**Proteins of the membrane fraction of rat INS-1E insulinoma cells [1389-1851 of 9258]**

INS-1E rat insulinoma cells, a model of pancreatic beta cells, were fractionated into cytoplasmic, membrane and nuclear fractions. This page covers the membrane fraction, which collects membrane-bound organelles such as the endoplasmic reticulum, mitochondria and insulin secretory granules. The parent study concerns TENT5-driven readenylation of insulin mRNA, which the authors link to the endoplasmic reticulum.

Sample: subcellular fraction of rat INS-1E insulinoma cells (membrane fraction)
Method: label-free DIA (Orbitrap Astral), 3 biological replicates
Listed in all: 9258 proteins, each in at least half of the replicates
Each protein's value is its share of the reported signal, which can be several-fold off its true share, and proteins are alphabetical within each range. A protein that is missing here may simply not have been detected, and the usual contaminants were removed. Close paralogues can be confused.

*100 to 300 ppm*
Actn4 Alpha-actinin-4
Alg6 Dolichyl pyrophosphate Man9GlcNAc2 alpha-1,3-glucosyltransferase
Arl8a ADP-ribosylation factor like GTPase 8A
Ascc3 Activating signal cointegrator 1 complex subunit 3
Btbd8 BTB/POZ domain-containing protein 8
Cbx3 Chromobox 3
Celf2 CUGBP Elav-like family member 2
Clint1 Clathrin interactor 1
Comt Catechol O-methyltransferase
Coq5 2-methoxy-6-polyprenyl-1,4-benzoquinol methylase, mitochondrial
Ctnna1 Catenin alpha-1
Ctnnb1 Catenin beta-1
Dhx16 Pre-mRNA-splicing factor ATP-dependent RNA helicase DHX16
Dock11 Dedicator of cytokinesis 11
Dock8 Dedicator of cytokinesis 8
Gde1 Glycerophosphodiester phosphodiesterase 1
Ibtk Inhibitor of Bruton tyrosine kinase
Immp1l Mitochondrial inner membrane protease subunit
Kif22 Kinesin-like protein KIF22
Luc7l1 LUC7-like
Mkrn2 E3 ubiquitin-protein ligase makorin-2
Mrpl46 Large ribosomal subunit protein mL46
Nmt2 Glycylpeptide N-tetradecanoyltransferase
Pgam5 Serine/threonine-protein phosphatase PGAM5, mitochondrial
Pigs GPI-anchor transamidase component PIGS
Plp2 Proteolipid protein 2
Rdh11 NADP-retinol dehydrogenase
Resp18 Regulated endocrine-specific protein 18
Rfc5 Replication factor C subunit 5
Slc33a1 Acetyl-coenzyme A transporter 1
Tlcd1 TLC domain-containing protein 1
Tmem43 Transmembrane protein 43
Tpd52l2 Tumor protein D54
Yars1 Tyrosine--tRNA ligase
Zmat2 histidine--tRNA ligase

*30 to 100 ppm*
Aaas Aladin
Abhd6 Monoacylglycerol lipase ABHD6
Abraxas1 BRCA1-A complex subunit Abraxas 1
Acad8 Isobutyryl-CoA dehydrogenase, mitochondrial
Acbd3 Golgi resident protein GCP60
Acsl3 Fatty acid CoA ligase Acsl3
Actr1b Actin related protein 1B
Adar Double-stranded RNA-specific adenosine deaminase
Afdn Afadin, adherens junction formation factor
Aig1 Androgen-induced 1
Alg3 Dol-P-Man:Man(5)GlcNAc(2)-PP-Dol alpha-1,3-mannosyltransferase
Ank2 Ankyrin 2
Ap1s2 AP complex subunit sigma
Ap3b1 AP-3 complex subunit beta
Aplp2 Amyloid beta precursor like protein 2
Apoo MICOS complex subunit
Arf4 ADP-ribosylation factor 4
Arfgap1 ADP-ribosylation factor GTPase-activating protein 1
Arl1 ADP-ribosylation factor-like protein 1
Atp1b3 Sodium/potassium-transporting ATPase subunit beta-3
Atp6v1d V-type proton ATPase subunit D
Atp6v1g1 V-type proton ATPase subunit G
Aup1 Lipid droplet-regulating VLDL assembly factor AUP1
Bcas2 Pre-mRNA-splicing factor SPF27
Bckdk Branched-chain alpha-ketoacid dehydrogenase kinase
Bet1 BET1 homolog
Bnip3 BCL2 interacting protein 3
Bphl Biphenyl hydrolase like
Brd2 Bromodomain-containing protein 2
Brd3 Bromodomain containing 3
C1galt1c1 C1GALT1-specific chaperone 1
C4a Complement C4B
Capza1 F-actin-capping protein subunit alpha-1
Capzb F-actin-capping protein subunit beta
Cbx8 Chromobox 8
Ccar2 Cell cycle and apoptosis regulator 2
Ccdc120 Coiled-coil domain containing 120
Ccdc124 Coiled-coil domain containing 124
Ccdc22 Coiled-coil domain-containing protein 22
Ccnk Cyclin-K
Cd151 CD151 antigen
Cdc16 Cell division cycle 16
Cdc23 Cell division cycle 23
Cdc42 Cell division control protein 42 homolog
Cdk13 Cyclin-dependent kinase 13
Cds1 Phosphatidate cytidylyltransferase 1
Cenpf Centromere protein F
Cept1 Choline/ethanolaminephosphotransferase 1
Cers1 Growth differentiation factor 1
Chd3 Chromodomain helicase DNA binding protein 3
Clcn3 Chloride channel protein
Clpb Mitochondrial disaggregase
Clptm1l Lipid scramblase CLPTM1L
Cmpk2 Cytidine/uridine monophosphate kinase 2
Cnot2 CCR4-NOT transcription complex, subunit 2
Cnp 2',3'-cyclic-nucleotide 3'-phosphodiesterase
Coq2 4-hydroxybenzoate polyprenyltransferase, mitochondrial
Crat Carnitine O-acetyltransferase
Csmd2 CUB and Sushi multiple domains 2
Csnk1d Casein kinase I isoform delta
Ctbp2 C-terminal-binding protein 2
Ctbs Di-N-acetylchitobiase
Ctsl Procathepsin L
Cxxc1 CXXC-type zinc finger protein 1
Dars1 Aspartate--tRNA ligase, cytoplasmic
Daxx Death domain-associated protein 6
Dbn1 Drebrin
Dbt Dihydrolipoamide acetyltransferase component of pyruvate dehydrogenase complex
Dctn1 Dynactin subunit 1
Ddhd2 DDHD domain containing 2
Ddrgk1 DDRGK domain-containing protein 1
Dhrs4 Dehydrogenase/reductase SDR family member 4
Dhx30 ATP-dependent RNA helicase DHX30
Dimt1 rRNA adenine N(6)-methyltransferase
Dkc1 H/ACA ribonucleoprotein complex subunit DKC1
Dmap1 DNA methyltransferase 1-associated protein 1
Dmxl1 DmX-like protein 1
Dnajb12 DnaJ heat shock protein family (Hsp40) member B12
Dnajc1 DnaJ homolog subfamily C member 1
Dnajc13 DnaJ heat shock protein family (Hsp40) member C13
Dnajc14 DnaJ homolog subfamily C member 14
Dnajc28 DnaJ heat shock protein family (Hsp40) member C28
Dock6 Dedicator of cytokinesis 6
Dock7 Dedicator of cytokinesis 7
Dstn Destrin
Ech1 Delta(3,5)-Delta(2,4)-dienoyl-CoA isomerase, mitochondrial
Eci1 Enoyl-CoA delta isomerase 1, mitochondrial
Eed Polycomb protein EED
Efr3b EFR3 homolog B
Eftud2 116 kDa U5 small nuclear ribonucleoprotein component
Eif2ak2 Interferon-induced, double-stranded RNA-activated protein kinase
Eif2ak3 Eukaryotic translation initiation factor 2-alpha kinase 3
ENSRNOG00000063333 Small nuclear ribonucleoprotein G
ENSRNOG00000064328 Large ribosomal subunit protein eL21
ENSRNOG00000067512 Nondiscriminating glutamyl-tRNA synthetase EARS2, mitochondrial
ENSRNOG00000068816 Large ribosomal subunit protein mL50
Entpd3 Nucleoside triphosphate diphosphohydrolase 3
Epcam Epithelial cell adhesion molecule
Fam234b Protein FAM234B
Fam3a FAM3 metabolism regulating signaling molecule A
Fanci FA complementation group I
Farp1 FERM, ARHGEF and pleckstrin domain-containing protein 1
Fbxo41 F-box protein 41
Fdft1 Squalene synthase
Fdxr NADPH:adrenodoxin oxidoreductase, mitochondrial
Fip1l1 Pre-mRNA 3'-end-processing factor FIP1
Fis1 Mitochondrial fission 1 protein
Flii FLII, actin remodeling protein
Fmc1 Protein FMC1 homolog
Fmr1 Fragile X messenger ribonucleoprotein 1
Fndc3a Fibronectin type-III domain-containing protein 3A
Fndc3b Fibronectin type III domain containing 3B
Focad Focadhesin
Frg1 Protein FRG1
Fuca2 Plasma alpha-L-fucosidase
Gars1 Glycine--tRNA ligase
Gbf1 Golgi brefeldin A resistant guanine nucleotide exchange factor 1
Gcat Glycine C-acetyltransferase
Gcdh Glutaryl-CoA dehydrogenase, mitochondrial
Gcg Glucagon
Ggcx Vitamin K-dependent gamma-carboxylase
Ghdc GH3 domain containing
Glb1 Beta-galactosidase
Glrx5 Glutaredoxin-related protein 5, mitochondrial
Glt8d1 Glycosyltransferase 8 domain-containing protein 1
Glyr1 Cytokine-like nuclear factor N-PAC
Gmps GMP synthase [glutamine-hydrolyzing]
Golga5 Golgin subfamily A member 5
Golm2 Protein GOLM2
Gpaa1 Glycosylphosphatidylinositol anchor attachment 1
Gpr107 Protein GPR107
Gpr89b G protein-coupled receptor 89B
Gramd1b GRAM domain containing 1B
Gtf2f1 General transcription factor IIF subunit 1
Gtf3c1 General transcription factor IIIC subunit 1
Hcfc2 Host cell factor 2
Hip1r Huntingtin interacting protein 1 related
Hist1h2bq Histone H2B
Hnrnpdl Heterogeneous nuclear ribonucleoprotein D-like
Hspa4 Heat shock 70 kDa protein 4
Igf2 Insulin-like growth factor 2
Igf2r Insulin-like growth factor 2 receptor
Ik Protein Red
Ints11 Integrator complex subunit 11
Ints7 Integrator complex subunit 7
Iqgap1 IQ motif containing GTPase activating protein 1
Irf2bp2 Interferon regulatory factor 2 binding protein 2
Itfg1 Integrin alpha FG-GAP repeat containing 1
Jak1 Tyrosine-protein kinase
Jmjd1c Probable JmjC domain-containing histone demethylation protein 2C
Kdm2a [histone H3]-dimethyl-L-lysine(36) demethylase
Kdm3a Lysine-specific demethylase
Kidins220 Kinase D-interacting substrate of 220 kDa
Kif20b Kinesin family member 20B
Kif4a Kinesin family member 4A
Kit Mast/stem cell growth factor receptor
Kmt2d Histone-lysine N-methyltransferase 2D
Kras GTPase KRas
Lap3 Cytosol aminopeptidase
Larp4 La ribonucleoprotein 4
Larp4b La ribonucleoprotein 4B
Larp7 La-related protein 7
Lars2 leucine--tRNA ligase
Lclat1 Lysocardiolipin acyltransferase 1
Lemd2 LEM domain nuclear envelope protein 2
Lig3 DNA ligase
Lin7c Protein lin-7 homolog C
Lmbrd2 LMBR1 domain containing 2
Lpgat1 Lysophosphatidylglycerol acyltransferase 1
Magt1 Dolichyl-diphosphooligosaccharide--protein glycosyltransferase subunit MAGT1
Manbal Mannosidase beta like
Map1a Microtubule-associated protein 1A
Map1lc3b Microtubule-associated protein 1 light chain 3 beta
Map6 Microtubule-associated protein 6
Map7d2 MAP7 domain containing 2
Mapre1 Microtubule-associated protein RP/EB family member 1
Marcks Myristoylated alanine-rich C-kinase substrate
Matr3 Matrin-3
Mbd3 Methyl-CpG binding domain protein 3
Mcm5 DNA replication licensing factor MCM5
Mcm7 DNA replication licensing factor MCM7
Mcur1 Mitochondrial calcium uniporter regulator 1
Mdh1 Malate dehydrogenase, cytoplasmic
Meaf6 Chromatin modification-related protein MEAF6
Mecr Enoyl-[acyl-carrier-protein] reductase, mitochondrial
Med12 Mediator complex subunit 12
Metap2 Methionine aminopeptidase 2
Mfn2 Mitofusin-2
Mia2 MIA SH3 domain ER export factor 2
Micu1 Calcium uptake protein 1, mitochondrial
Micu2 Mitochondrial calcium uptake 2
Morc2 MORC family CW-type zinc finger 2
Morf4l1 Mortality factor 4-like protein 1
Mre11 Double-strand break repair protein
Mrpl10 Large ribosomal subunit protein uL10m
Mrpl13 Mitochondrial ribosomal protein L13
Mrpl15 Large ribosomal subunit protein uL15m
Mrpl17 Large ribosomal subunit protein bL17m
Mrpl20 Large ribosomal subunit protein bL20m
Mrpl21 Large ribosomal subunit protein bL21m
Mrpl23 Large ribosomal subunit protein uL23m
Mrpl24 Large ribosomal subunit protein uL24m
Mrpl27 Mitochondrial ribosomal protein L27
Mrpl28 Large ribosomal subunit protein bL28m
Mrpl3 Large ribosomal subunit protein uL3m
Mrpl38 Large ribosomal subunit protein mL38
Mrpl39 Large ribosomal subunit protein mL39
Mrpl40 Large ribosomal subunit protein mL40
Mrpl43 Large ribosomal subunit protein mL43
Mrpl49 Large ribosomal subunit protein mL49
Mrps16 Small ribosomal subunit protein bS16m
Mrps18c Glycerol-3-phosphate acyltransferase 3
Mrps33 Small ribosomal subunit protein mS33
Mrps5 Small ribosomal subunit protein uS5m
Mrps6 Small ribosomal subunit protein bS6m
Msh2 DNA mismatch repair protein
Msi1 RNA-binding protein Musashi homolog 1
Mta1 Metastasis associated 1
Mta3 Metastasis associated 1 family, member 3
Mthfd2 methenyltetrahydrofolate cyclohydrolase
Mycbp2 RCR-type E3 ubiquitin transferase
Myh9 Myosin-9
Mylk2 Myosin light chain kinase 2, skeletal/cardiac muscle
Napg Gamma-soluble NSF attachment protein
Nav1 Neuron navigator 1
Naxe NAD(P)H-hydrate epimerase
Ncor1 Nuclear receptor co-repressor 1
Ndufa7 NADH dehydrogenase [ubiquinone] 1 alpha subcomplex subunit 7
Ndufaf5 Arginine-hydroxylase NDUFAF5, mitochondrial
Ndufb3 NADH dehydrogenase [ubiquinone] 1 beta subcomplex subunit 3
Nelfa Negative elongation factor complex member A
Nelfb Negative elongation factor complex member B
Nelfcd Negative elongation factor complex member C/D
Nenf Neudesin
Nf2 Merlin
Nfic Nuclear factor 1
Nfu1 NFU1 iron-sulfur cluster scaffold homolog, mitochondrial
Nln Neurolysin, mitochondrial
Nme1 Nucleoside diphosphate kinase A
Nop58 Nucleolar protein 58
Nr2c2 Nuclear receptor subfamily 2, group C, member 2
Nsun2 tRNA (cytosine(34)-C(5))-methyltransferase
Ogt UDP-N-acetylglucosamine--peptide N-acetylglucosaminyltransferase 110 kDa subunit
Orc3 Origin recognition complex subunit 3
Osbp Oxysterol-binding protein
P4ha1 Prolyl 4-hydroxylase subunit alpha-1
P4ha2 procollagen-proline 4-dioxygenase
Pabpc1l2b Poly(A) binding protein, cytoplasmic 1-like 2A
Pabpn1 Polyadenylate-binding protein 2
Pdk1 Protein-serine/threonine kinase
Peg3 Paternally-expressed gene 3 protein
Pfkm ATP-dependent 6-phosphofructokinase
Phf6 PHD finger protein 6
Picalm Phosphatidylinositol binding clathrin assembly protein
Pigk GPI-anchor transamidase
Pign GPI ethanolamine phosphate transferase 1
Pigt Phosphatidylinositol glycan anchor biosynthesis, class T
Pitpnm2 Phosphatidylinositol transfer protein, membrane-associated 2
Pklr Pyruvate kinase PKLR
Plcb4 1-phosphatidylinositol 4,5-bisphosphate phosphodiesterase
Plpp6 Polyisoprenoid diphosphate/phosphate phosphohydrolase PLPP6
Plxnb2 Plexin-B2
Pole DNA polymerase epsilon catalytic subunit
Polr2b DNA-directed RNA polymerase subunit beta
Ppil4 Peptidyl-prolyl cis-trans isomerase
Ppp4r3a SMEK homolog 1
Prepl Prolyl endopeptidase
Prnp Major prion protein
Prpf38b Pre-mRNA-splicing factor 38B
Prpf40a Pre-mRNA processing factor 40 homolog A
Psma4 Proteasome subunit alpha type-4
Psmb1 Proteasome subunit beta type-1
Psmb4 Proteasome subunit beta type-4
Psmd1 26S proteasome non-ATPase regulatory subunit 1
Psmd4 26S proteasome non-ATPase regulatory subunit 4
Ptges3 Prostaglandin E synthase 3
Ptk7 Inactive tyrosine-protein kinase 7
Ptpmt1 Phosphatidylglycerophosphatase and protein-tyrosine phosphatase 1
Ptprf Receptor-type tyrosine-protein phosphatase F
Rab9a Ras-related protein Rab-9A
Rabac1 Prenylated Rab acceptor protein 1
Rangap1 Ran GTPase-activating protein 1
Rap1gap2 RAP1 GTPase activating protein 2
Rars1 Arginine--tRNA ligase, cytoplasmic
Rasa2 RAS p21 protein activator 2
Rbbp5 Retinoblastoma-binding protein 5
Rbfox2 RNA binding protein fox-1 homolog 2
Rbm14 RNA-binding protein 14
Rbm25 RNA-binding protein 25
Rbm27 RNA binding motif protein 27
Rbpj Recombination signal binding protein for immunoglobulin kappa J region
Rcor1 REST corepressor 1
Rcor3 REST corepressor 3
Rfc1 Replication factor C subunit 1
Rfc4 Replication factor C subunit 4
Rhob Rho-related GTP-binding protein RhoB
Rhog Rho-related GTP-binding protein RhoG
Riox2 Ribosomal oxygenase 2
Rmdn1 Regulator of microtubule dynamics protein 1
Rnf2 E3 ubiquitin-protein ligase RING2
Rnf20 E3 ubiquitin protein ligase
Rpl37 Large ribosomal subunit protein eL37
Rpp30 Ribonuclease P/MRP subunit p30
Rprd1a Regulation of nuclear pre-mRNA domain-containing protein 1A
Rprd1b Regulation of nuclear pre-mRNA domain-containing protein
Rrp12 Ribosomal RNA processing 12
Rrp1b Ribosomal RNA processing 1B
Rundc3a RUN domain-containing protein 3A
Rusf1 RUS family member 1
Sall1 Sal-like protein 1
Sart1 U4/U6.U5 tri-snRNP-associated protein 1
Sart3 Spliceosome associated factor 3, U4/U6 recycling protein
Scamp3 Secretory carrier-associated membrane protein
Scfd2 Sec1 family domain containing 2
Scrib Scribble planar cell polarity protein
Sdf4 45 kDa calcium-binding protein
Selenoh Selenoprotein H
Sez6l2 Seizure 6-like protein 2
Sin3b SIN3 transcription regulator family member B
Skic8 Superkiller complex protein 8
Slc25a15 Mitochondrial ornithine transporter 1
Slc25a19 Solute carrier family 25 member 19
Slc29a4 Solute carrier family 29 member 4
Slc38a10 Solute carrier family 38 member 10
Slc4a4 Electrogenic sodium bicarbonate cotransporter 1
Smarca5 SWI/SNF related, matrix associated, actin dependent regulator of chromatin, subfamily a, member 5
Smarcad1 SWI/SNF-related matrix-associated actin-dependent regulator of chromatin subfamily A containing DEAD/H box 1
Smc4 Structural maintenance of chromosomes protein
Smpd4 Sphingomyelin phosphodiesterase 4
Snap25 Synaptosomal-associated protein 25
Snrnp70 U1 small nuclear ribonucleoprotein 70 kDa
Snu13 NHP2-like protein 1
Spint2 Kunitz-type protease inhibitor 2
Spns1 Protein spinster homolog 1
Sptbn1 Spectrin beta chain
Src Proto-oncogene tyrosine-protein kinase Src
Srcap Snf2-related CREBBP activator protein
Srek1 Splicing regulatory glutamic acid and lysine rich protein 1
Srpk2 non-specific serine/threonine protein kinase
Srrm1 Serine and arginine repetitive matrix 1
Srsf5 Serine/arginine-rich splicing factor 5
St8sia3 ST8 alpha-N-acetyl-neuraminide alpha-2,8-sialyltransferase 3
Stard3 StAR-related lipid transfer protein 3
Stmn2 Stathmin-2
Stx8 Syntaxin-8
Stxbp3 Syntaxin binding protein 3
Sv2a Synaptic vesicle glycoprotein 2A
Syvn1 RING-type E3 ubiquitin transferase
Taf4 TATA-box binding protein associated factor 4
Tamm41 Phosphatidate cytidylyltransferase, mitochondrial
Tapbpl TAP binding protein-like
Tapt1 Transmembrane anterior posterior transformation 1
Tars2 Threonine--tRNA ligase, mitochondrial
Tbc1d23 TBC1 domain family member 23
Tcn2 Transcobalamin-2
Tdrkh Tudor and KH domain containing
Terf2 Telomeric repeat-binding factor
Tgfbi Transforming growth factor-beta-induced protein ig-h3
Thoc6 THO complex subunit 6 homolog
Timm17a Mitochondrial import inner membrane translocase subunit Tim17-A
Timm17b Translocase of inner mitochondrial membrane 17b
Tmcc3 Transmembrane and coiled-coil domain family 3
Tmed3 Transmembrane emp24 domain-containing protein 3
Tmem131 Transmembrane protein 131
Tmem164 Transmembrane protein 164
Tmem70 Transmembrane protein 70
Tmf1 TATA element modulatory factor 1
Tmtc3 dolichyl-phosphate-mannose--protein mannosyltransferase
Tomm22 Mitochondrial import receptor subunit TOM22 homolog
Tra2b Transformer-2 protein homolog beta
Trabd TraB domain containing
Trappc10 Trafficking protein particle complex subunit 10
Trim3 RING-type E3 ubiquitin transferase
Trip12 E3 ubiquitin-protein ligase
Trmt10c tRNA methyltransferase 10 homolog C
Trpc1 Short transient receptor potential channel 1
Trrap Transformation/transcription domain-associated protein
Tshz1 Teashirt zinc finger homeobox 1
Tspan6 Tetraspanin
Tut7 RNA uridylyltransferase
Tvp23b Golgi apparatus membrane protein TVP23 homolog
Txlna Taxilin alpha
Txndc15 Thioredoxin domain-containing protein 15
Txnl1 Thioredoxin-like 1
Txnrd2 Thioredoxin reductase 2, mitochondrial
Ubap2 Ubiquitin-associated protein 2
Ube2i SUMO-conjugating enzyme UBC9
Ube4a Ubiquitin conjugation factor E4 A
Ubn2 Ubinuclein-2
Ufm1 Ubiquitin-fold modifier 1
Ugt1a7 UDP-glucuronosyltransferase 1A7
Uqcrq Cytochrome b-c1 complex subunit 8
Usp10 Ubiquitin carboxyl-terminal hydrolase 10
Usp39 Ubiquitin carboxyl-terminal hydrolase 39
Vamp3 Vesicle-associated membrane protein 3
Vkorc1l1 vitamin-K-epoxide reductase (warfarin-sensitive)
Vps13c Vacuolar protein sorting 13 homolog C
Vps18 Vacuolar protein sorting-associated protein 18 homolog
Vps35l VPS35 endosomal protein-sorting factor-like
Vsig10 V-set and immunoglobulin domain containing 10
Wac WW domain-containing adaptor with coiled-coil
Wapl Wings apart-like protein homolog
Wars2 tryptophan--tRNA ligase
Washc1 WASH complex subunit 1
Washc2 WASH complex subunit 2
Washc4 WASH complex subunit 4
Wbp11 WW domain-binding protein 11
Wdfy1 WD repeat and FYVE domain-containing protein 1
Wdpcp WD repeat-containing and planar cell polarity effector protein fritz homolog
Wdr5 WD repeat-containing protein 5
Wdr82 WD repeat domain 82
Wfs1 Wolframin ER transmembrane glycoprotein
Whamm WASP homolog associated with actin, golgi membranes and microtubules
Xpc XPC complex subunit, DNA damage recognition and repair factor
Yars2 Tyrosine--tRNA ligase, mitochondrial
Yipf5 Yip1 domain family, member 5
Ythdf3 YTH domain-containing family protein
Ywhab 14-3-3 protein beta/alpha
Ywhaq 14-3-3 protein theta
Yy1 Transcription factor YY2
Zbed5 Zinc finger BED-type containing 5
Zc3hav1 Zinc finger CCCH-type antiviral protein 1
Zcchc8 Zinc finger CCHC domain-containing protein 8
Zfp111 Zinc finger protein 111
Zfp609 Zinc finger protein 609
Zfpl1 Zinc finger protein-like 1
Zfr Zinc finger RNA-binding protein
Znf830 Zinc finger protein 830